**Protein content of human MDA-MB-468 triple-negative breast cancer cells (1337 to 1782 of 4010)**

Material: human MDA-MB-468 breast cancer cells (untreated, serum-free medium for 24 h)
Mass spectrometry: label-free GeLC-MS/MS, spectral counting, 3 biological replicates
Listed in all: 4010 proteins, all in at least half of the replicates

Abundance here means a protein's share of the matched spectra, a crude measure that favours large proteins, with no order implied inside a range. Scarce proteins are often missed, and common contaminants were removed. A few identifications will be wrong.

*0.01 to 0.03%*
AACS; ABHD10; ACAA1; ACAD9; ACBD3; ACSF2; ACSL4; ADSL; AGR2/AGR3; AKR1C2; ALDH5A1; ANLN; ANP32B.
AP1M1; AP1M2; AP2A2; AP3D1; APIP; APMAP; APOO; ARF4; ARFGAP2; ARFGEF2; ARFIP1; ARHGAP35; ARL1.
ARL2; ARL3; ARL6IP5; ARL8B; ARMC6; ARPC3; ARPC5; ASPH; ATAD3A; ATP5MF; ATP5MG; ATP6V1C1/ATP6V1C2; AZGP1.
BAX; BAZ1A; BCAS2; BMS1; BRD4/BRDT; BRIX1; BTAF1; BTF3L4; BUD31; CARHSP1; CASP3; CBFB; CBL/CBLB.
CCDC86; CCN1; CDC42; CDC42BPG; CDK5; CEP131; CHLSN; CHMP2A; CHP1; CHTOP; CISD2; CLCC1; CLIP1.
CLPP; CLTA; CMAS; CMTR1; CNBP; COPS3; COPS6; COPS7A; COPZ1; COX6B1; CPNE3; CPOX; CPSF1.
CPSF7; CRYAB; CRYBG2; CSNK1A1/CSNK1A1L; CTBP1; CTSC; CUL5; CUTA; CYB5A; DCPS; DCTPP1; DCUN1D5; DCXR.
DDX23; DDX39A; DDX54; DECR1; DERA; DHX36; DIS3; DLST; DNAJA2; DNAJB6/DNAJB3/DNAJB8; DNAJC10; DNAJC2; DNAJC3.
DNASE2; DNPH1; DNTTIP2; DOCK9; DPM1; DUSP23; DUSP3; DUT; DYNLL2; EBF2; EDF1; EFHD2; EFL1.
EHD4; EIF1/EIF1B; EIF2AK2; EIF2B3; EIF2B5; EIF3H; EIF3J; EIF4B; ELOC; EML2; ENOPH1; EPS15L1; ERGIC1.
ERP44; EXOC2; EXOC3; EXOC5; EXOC7; EXOSC6; F11R; FAF1; FAM98B; FAU; FDXR; FERMT2; FKBP1A.
FKBP8; FLOT2; FXR1; G3BP2; GALE; GALK1; GCA; GCLC; GCLM; GFM1; GIGYF2; GIPC1/GIPC3; GNAI2/GNAT1/GNAT2/….
GNL2; GNPDA1; GNPNAT1; GOPC; GRB2; GRSF1; GSR; GTPBP1; GYS1; H2AC6/H2AC25/H2AC4; HARS2; HDGFL2; HEBP2.
HERC4; HMGA1; HOMER3/HOMER1; HOOK1; HSPA6/HSPA7; HTATIP2; ICAM1; IDH3B; IRF2BP2; ISOC2; ITGA6; ITPR3; JPT2.
KDM3B; KIF13B; KIF2C; KLC1; KPNA3; LACTB2; LAMP1; LARP4; LASP1; LLGL2; LMAN1; LSM2; LSR.
MAD1L1; MAP1S; MARCKSL1; MCU; ME1; MEMO1; MESD; MPRIP; MRE11; MRPL11; MRPL13; MRPL15; MRPL17.
MRPL19; MRPL43; MRPL9; MRPS18B; MRPS23; MRPS27; MRPS34; MT-CO2; MTAP; MYO1E/MYO1F; NAE1; NCAPH; NCLN.
NDRG3; NDUFA12; NDUFA9; NDUFAF2; NDUFB10; NDUFB9; NDUFS8; NDUFV1; NHSL3; NIFK; NKRF; NOL6; NOSIP.
NPLOC4; NRAS; NUDCD2; NUFIP2; NUP107; NUP88; NUTF2; OGFR; OSBPL9; OXCT1/OXCT2; PAFAH1B2; PAIP1; PANK4.
PAPSS2; PAXX; PCM1; PCNP; PCYOX1; PDCD10; PDCL3; PDLIM1; PDLIM7; PES1; PFDN1; PFDN2; PFDN5.
PGRMC2; PHF3; PHF5A; PHIP; PLOD3; PMPCA; PNO1; POLA1; POLD2; POLDIP3; POLR1A; POP1; PPA2.
PPCS; PPIH; PPIL1; PPP1CB; PPP1R10; PPP1R12A; PPP1R7; PPP2R5D; PPP3CA; PPP4C; PPP5C; PPP6R1; PRKACA/PRKACG.
PRKAR2A; PROM1; PRPSAP1; PSMD14; PSME4; PSMF1; PTBP3; PTPN2; PTPN23; PTPRK; PUM3; QPRT; RAB11FIP1.
RAB12; RAB21; RAB3D; RAB3GAP1; RABGAP1/RABGAP1L; RAE1; RAI14; RALB; RAP1GDS1; RBM10; RDH11; RDX; RECQL.
REXO2; RFC1; RHEB; RHOG; RHPN2/RHPN2P1; RNF114; RNF40; RO60; RPL28; RPL35A; RPL7L1; RPS6KA3/MAST3/MAST1; RTCA.
RTN3; S100A13; SCRIB; SEC24A; SEC61A1/SEC61A2; SEC61G; SEPHS1; SEPTIN10; SEPTIN6; SF3B6; SH3BP1; SIN3A; SKIC2.
SKIC3; SKIC8; SKP1; SLC4A1AP; SLIRP; SLK; SLTM; SMARCC1; SMS; SNAP23; SNAP29; SNRNP40; SNRPB2.
SNRPF; SNW1; SNX2; SNX5; SPCS2; SPINT2; SPR; SQSTM1; SRP14; SRSF11; STAG2/STAG3; STK24; STT3B.
STX7; SUCLG2; SUGP2; SUMO1/SUMO1P1; SUMO2/SUMO4/SUMO3; SUN1; SVIL; TAOK3; TARDBP; TBCA; TES; THOC1; TIAL1.
TIMM50; TK1; TMCO1; TMEM165; TMEM214; TMEM33; TMOD3; TMX1; TMX2; TOMM34; TOMM70; TP53; TP53BP1.
TP53RK; TPD52L1; TRIM29; TRIP11; TRIP12; TRIP13; TSNAX; TST; TTC9C; TTK; TUBA1A/TUBA3D/TUBA3C/…; TUBB8; TUBG1/TUBG2.
TUBGCP3; TWF2/TLR9; TXNDC12; UBA5; UBE2K; UBE2M; UBE2V1; UBE2V2; UBE4B; UBL4A; UBQLN1; UBR5; UBTF.
UCK2; UHRF1; UMPS; UNC13D; UPF2; UQCRFS1/UQCRFS1P1; UROD; USP47; UTP20; VAMP7; VPS4B; VRK1; VTA1.
VWA8; WAPL; WDR43; XPNPEP1; XRCC1; YAP1; YES1/FYN/FGR; YLPM1; YRDC; YTHDF2; ZC3H11A/ZC3H11B; ZC3H15; ZCCHC8.
ZMYND8; ZNF326; ZW10; ZYX.